**Saccharomyces cerevisiae SGT2 – Small glutamine-rich tetratricopeptide repeat-containing protein 2**

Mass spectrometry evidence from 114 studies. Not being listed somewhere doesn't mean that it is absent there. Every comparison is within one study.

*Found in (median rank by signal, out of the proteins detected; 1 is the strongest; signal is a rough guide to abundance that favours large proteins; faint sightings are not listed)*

- colonies [rank 150 of 2500 (1 study)]
- cultured cells [rank 250 of 2800 (97 studies, middle half 180 to 350)]
- meiotic cells [rank 340 of 2600 (1 study)]
- yeast bread (Triticum aestivum with Saccharomyces cerevisiae) [rank 880 of 1400 (1 study)]

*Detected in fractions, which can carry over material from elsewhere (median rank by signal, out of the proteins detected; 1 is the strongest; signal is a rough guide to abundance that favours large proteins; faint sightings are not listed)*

- cultured cells, soluble fraction [rank 210 of 2700 (3 studies, 160 to 370)]
- cultured cells, size-exclusion fraction 6 (high molecular weight) [rank 150 of 580 (1 study)]
- cultured cells, cytosol [rank 350 of 2600 (1 study)]
- cultured cells, size-exclusion fraction 5 (high molecular weight) [rank 180 of 610 (1 study)]
- cultured cells, mitochondria [rank 480 of 3500 (2 studies, 470 to 500)]
- cultured cells, nucleus [rank 670 of 3400 (2 studies, 460 to 870)]
- cultured cells, vacuoles [rank 560 of 2000 (1 study)]
- cultured cells, 1,000 g pellet [rank 800 of 3900 (1 study)]
- cultured cells, 24,000 g pellet [rank 780 of 3400 (1 study)]
- cultured cells, insoluble fraction [rank 720 of 2800 (1 study)]
- cultured cells, 12,000 g pellet [rank 880 of 3600 (1 study)]
- cultured cells, 3,000 g pellet [rank 1100 of 3900 (1 study)]
- cultured cells, 6,000 g pellet [rank 1100 of 4000 (1 study)]

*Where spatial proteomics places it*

- cytosol [yeast cells]

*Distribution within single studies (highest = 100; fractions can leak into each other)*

- fractions of cultured cells: whole 100, crude membranes 18, carbonate-washed membranes 7, ER membranes, Rtn1 immunoisolation 5
- fractions of cultured cells: 50 kDa filter retentate 100, 100 kDa filter retentate 88, 30 kDa filter retentate 26
- fractions of cultured cells: cytosol 100, 1,000 g pellet 48, 3,000 g pellet 37, 12,000 g pellet 32, down to 78,000 g pellet 18

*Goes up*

- 42 °C for 30 min vs 25 °C, in insoluble pellet fraction of Saccharomyces cerevisiae cultures: 8.9× (n=3)
- NatB catalytic subunit (naa20) knockout vs wild type, both in synthetic complete medium at 30 °C, in BY4741 yeast cells: 1.8× (n=4)
- heat stress 37 °C for 30 min vs 25 °C, both with bortezomib, in Saccharomyces cerevisiae cells in culture, treated with bortezomib: 1.6× (n=3)
- heat stress (39 C) vs unstressed, in formaldehyde cross-linked total lysate (low-speed clarified) of Saccharomyces cerevisiae cells expressing Myc-tagged Tpk3: 1.7× (n=3)
- desiccated and rehydrated soluble fraction vs total lysate, in clarified lysate of Saccharomyces cerevisiae BY4742 cells from log-phase culture: 2.1× (n=3)
- prior heat shock vs no heat shock, 1 h glucose starvation, in haploid Saccharomyces cerevisiae cells grown in SCD medium: 2.1× (n=4)
- prior heat shock vs no heat shock, 20 h glucose starvation, in haploid Saccharomyces cerevisiae cells grown in SCD medium: 1.8× (n=4)
- 37 °C vs 23 °C in wild type, in mitochondria isolated from Saccharomyces cerevisiae YPH499 cells: 2.1× (n=4)

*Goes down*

- 37 °C for 30 min then recovery at 25 °C vs 25 °C, in soluble fraction of Saccharomyces cerevisiae cultures: 1.6× (n=3)
- nitrogen limitation (C/N 30) vs carbon limitation, in Saccharomyces cerevisiae chemostat cultures at dilution rate 0.2 per hour: 1.5× (n=2)
- nitrogen limitation (C/N 50) vs carbon limitation, in Saccharomyces cerevisiae chemostat cultures at dilution rate 0.2 per hour: 1.6× (n=2)

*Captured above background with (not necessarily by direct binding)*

- GFP-Psf2 pull-down vs untagged control, hydroxyurea-arrested S phase, in anti-GFP pull-downs from Saccharomyces cerevisiae cells: 3× (n=3)

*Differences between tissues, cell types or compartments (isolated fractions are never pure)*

- Elo3-isolated ER membranes vs whole cell lysate, in Saccharomyces cerevisiae cells expressing Elo3 bait grown in SCD complete medium: 8.3× lower (n=3)
- Rtn1-isolated ER membranes vs whole cell lysate, in Saccharomyces cerevisiae cells expressing Rtn1 bait grown in SCD complete medium: 7.7× lower (n=3)

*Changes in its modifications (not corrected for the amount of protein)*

- S278 phosphorylation (Q12118): rapamycin for 1 h vs untreated, in npr1 deletion cells, in Saccharomyces cerevisiae cells grown in synthetic dextrose complete medium: 1.8× lower (n=3)
- S294 phosphorylation (Q12118): rapamycin for 1 h vs untreated, in npr1 deletion cells, in Saccharomyces cerevisiae cells grown in synthetic dextrose complete medium: 1.7× lower (n=3)
- T308 phosphorylation (Q12118): rapamycin for 1 h vs untreated, in npr1 deletion cells, in Saccharomyces cerevisiae cells grown in synthetic dextrose complete medium: 1.6× lower (n=3)
- T308 phosphorylation (Q12118): nitrogen starvation vs exponential growth, wild type, in Saccharomyces cerevisiae wild-type cells grown in synthetic dextrose complete medium: 2.6× lower (n=6)
- T308 phosphorylation (Q12118): starvation vs exponential growth, in Saccharomyces cerevisiae BY4741 cells: 16× higher (n=2)
- T339 phosphorylation (Q12118): 8 days of starvation vs exponential growth, both untreated, in Saccharomyces cerevisiae cells grown in SD medium: quantified only in day 8 untreated (n=3)